**Bacillus subtilis yrrK Putative pre-16S rRNA nuclease**

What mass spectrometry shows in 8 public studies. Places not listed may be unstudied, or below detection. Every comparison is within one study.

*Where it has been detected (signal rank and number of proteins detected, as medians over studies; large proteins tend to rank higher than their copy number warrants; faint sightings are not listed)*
• spores and germinating cells	#650 of 1500 (1 study)
• cultured cells	#750 of 1700 (5 studies, 580 to 810)
• spores	#730 of 1300 (1 study)
• pellicle biofilm	#1300 of 2500 (1 study)